Cpeb2 – Cytoplasmic polyadenylation element-binding protein 2 in Mus musculus

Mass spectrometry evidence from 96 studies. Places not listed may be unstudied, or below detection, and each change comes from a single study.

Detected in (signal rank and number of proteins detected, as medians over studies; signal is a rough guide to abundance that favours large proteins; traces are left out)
striatum: #2600 of 7800 (3 studies, 1800 to 5000)
Neuro-2a cells: #2500 of 7200 (2 studies, 840 to 4200)
cortical neurons (Mus musculus with West Nile virus): #2500 of 4800 (1 study)
dorsal root ganglion: #3100 of 6600 (2 studies, 2300 to 3800)
hippocampus: #3100 of 6700 (8 studies, middle half 2700 to 3600)
prefrontal cortex: #3000 of 6200 (3 studies, 2000 to 4300)
testis: #3600 of 8400 (3 studies, 2700 to 7000)
round spermatids: #3300 of 7000 (1 study)
primary neurons: #3800 of 9200 (1 study)
thalamus: #3700 of 8800 (1 study)
hippocampal neurons: #3600 of 8000 (1 study)
cerebral cortex: #3400 of 6900 (6 studies, 2600 to 4600)
cortical neurons: #3500 of 6600 (2 studies, 2800 to 4300)
brainstem: #3100 of 5000 (2 studies, 2000 to 4200)
pancreas: #3900 of 7400 (2 studies, 3800 to 4100)
liver: #3700 of 6400 (24 studies, middle half 3400 to 4100)
sciatic nerve: #3500 of 5800 (2 studies, 2800 to 4300)
heart: #3300 of 4900 (3 studies, 1900 to 3900)
colon epithelial cells: #4000 of 6800 (1 study)
hypothalamus: #4100 of 7100 (3 studies, 3400 to 4700)
brain: #4100 of 6900 (16 studies, middle half 3500 to 4500)
hepatocytes: #4400 of 7700 (2 studies, 4300 to 4500)
kidney: #4900 of 9000 (2 studies, 4700 to 5100)
adipose tissue: #4200 of 6500 (1 study)
cultured microglia: #4400 of 7000 (1 study)
microglia: #4400 of 6700 (2 studies, 4400 to 4500)
subcutaneous adipose tissue: #5100 of 8700 (1 study)
visceral adipose tissue: #5100 of 8700 (1 study)
brown adipose tissue: #4900 of 7900 (1 study)
NIH-3T3 cells: #4700 of 6800 (1 study)
colon: #6000 of 9400 (2 studies, 5100 to 6900)

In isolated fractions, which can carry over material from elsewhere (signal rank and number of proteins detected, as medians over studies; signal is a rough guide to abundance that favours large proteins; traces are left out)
cerebral cortex, cytosol: #2200 of 8200 (1 study)

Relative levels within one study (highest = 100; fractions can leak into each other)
brain 100, liver 79, kidney 56

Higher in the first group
single pre-implantation mouse embryos | mTOR inhibitor (5 days) vs normal E4.5 | 1.7× (n=4)
cytoplasmic fraction of bone marrow cells from INR leukemic mice co-cultured with bone marrow endothelial cells | Compound 27 Elovl1 inhibitor (5 days) vs vehicle | 1.6× (n=3)
decellularized extracellular matrix of colon from mice | DSS colitis day 80 vs healthy | 4× (n=5)
mouse Hepa1-6 hepatoma cells | 6-AN/Cys@ZIF-8 (24 h) vs untreated | 2.5× (n=4)
kidney of C57BL/6J mice | 4 weeks vs 1 week of age | 2× (n=10)
primary hepatocytes isolated from liver of adult male C57BL/6NTac mice and 2D-cultured vs liver of adult male C57BL/6NTac mice | 24 h 2D culture of primary hepatocytes vs whole liver | 2.2× (n=8)
sorted male germ cells from mouse testis | early pachytene vs zygotene spermatocytes | 2.5× (n=3)

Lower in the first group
C2C12 mouse myotubes | T-cadherin siRNA vs control siRNA | 2.1× (n=4)
EpCAM+ colonic epithelial cells sorted from distal colon of C57BL/6 mice | wild-type C. rodentium-attached cells (6 dpi) vs uninfected | 1.5× (n=3)
EpCAM+ colonic epithelial cells sorted from distal colon of C57BL/6 mice | CRM12 C. rodentium-attached cells (6 dpi) vs uninfected | 1.5× (n=3)
liver of mice | liver-specific Lonp1 knockout vs wild type | 1.6× (n=3)
sorted male germ cells from mouse testis | zygotene vs leptotene spermatocytes | 1.7× (n=3)

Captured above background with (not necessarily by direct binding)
RNA-bound peptides from brain cells of 12-week-old wild-type and R6/2 Huntington's disease model mice | UV cross-linked vs non-cross-linked, R6/2 model | quantified only in HD UV (n=5)
streptavidin pull-downs of biotinylated proteins from mouse cortical neurons | PSD95 turboID vs cytosolic turboID | 2.3× (n=2)
streptavidin pull-downs of biotinylated proteins from mouse cortical neurons | Homer1 turboID vs cytosolic turboID | 2.2× (n=2)
streptavidin pull-downs from L3-L5 dorsal root ganglia of adult mice fed biotin water | Advillin-Cre TurboID vs Cre-negative control, both given biotin water | 4.6× (n=8)
biotinylated proteins captured from hippocampal CA1 pyramidal neurons of mice | PSD95 intrabody-TurboID vs control TurboID, wild-type mice, 1 month | 2.5× (n=4)
biotinylated proteins captured from hippocampal CA1 pyramidal neurons of mice | PSD95 intrabody-TurboID vs control TurboID, AppNL-G-F mice, 1 month | 2.6× (n=4)
biotinylated proteins captured from hippocampal CA1 pyramidal neurons of mice | PSD95 intrabody-TurboID vs control TurboID, AppNL-G-F mice, 6 months | 2.4× (n=4)
biotinylated proteins captured from hippocampal CA1 pyramidal neurons of mice | PSD95 intrabody-TurboID vs control TurboID | 2.3× (n=4)
biotinylated proteins captured from hippocampal CA1 pyramidal neurons of mice | Homer1 intrabody-TurboID vs control TurboID | 6.8× (n=4)
streptavidin pull-downs from somatosensory cortex of Tlx3-Cre mice (layer 5 IT neurons) | PSD-targeted TurboID vs no TurboID | quantified only in Tlx3 PSD (n=2)
streptavidin pull-downs from somatosensory cortex of Tlx3-Cre mice (layer 5 IT neurons) | PSD-targeted TurboID vs cytoplasmic TurboID | 2.9× (n=3)
streptavidin pull-downs from somatosensory cortex of Sim1-Cre mice (layer 5 PT neurons) | PSD-targeted TurboID vs no TurboID | quantified only in Sim1 PSD (n=2)
streptavidin pull-downs from somatosensory cortex of Sim1-Cre mice (layer 5 PT neurons) | PSD-targeted TurboID vs cytoplasmic TurboID | 2.8× (n=3)

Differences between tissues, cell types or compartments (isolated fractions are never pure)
Mus musculus | cerebellum vs frontal cortex | 1.8× lower (n=8)
Mus musculus | dorsal spinal cord vs dorsal root ganglia | 2× lower (n=6)
Mus musculus | kidney vs brain | 1.8× lower (n=2)
Mus musculus nuclear extract | kidney vs liver, ZT4 | 1.6× lower (n=3)
Mus musculus nuclear extract | kidney vs liver, ZT7 | 2.2× lower (n=3)
Mus musculus nuclear extract | lung vs liver, ZT7 | 6.7× lower (n=3)
Mus musculus nuclear extract | lung vs liver, ZT10 | 3.7× lower (n=3)

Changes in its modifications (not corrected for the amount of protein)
S21 phosphorylation (Q812E0): mouse 3T3-L1 adipocytes differentiated in culture | dexamethasone vs untreated, both insulin-stimulated | 2.1× higher (n=4)
S21 phosphorylation (Q812E0): mouse 3T3-L1 adipocytes differentiated in culture | dexamethasone vs untreated, both unstimulated | 2.3× higher (n=4)
S21 phosphorylation (Q812E0): mouse NMuMG mammary epithelial cells stably expressing the indicated construct | full-length Fgfr2 overexpression vs GFP | 1.9× lower (n=4)
S24 phosphorylation (Q812E0): mouse 3T3-L1 adipocytes differentiated in culture | dexamethasone vs untreated, both insulin-stimulated | 2.1× higher (n=4)
S24 phosphorylation (Q812E0): mouse 3T3-L1 adipocytes differentiated in culture | dexamethasone vs untreated, both unstimulated | 2.5× higher (n=4)
S24 phosphorylation (Q812E0): liver of mice | long-acting glucagon analogue vs vehicle, chow diet | 2.2× lower (n=4)
S96 phosphorylation (Q812E0): cultured hippocampal neurons from mouse embryos (DIV21) | high KCl (56 mM, 5 min) vs low KCl (5.6 mM, 5 min) | 2× lower (n=4)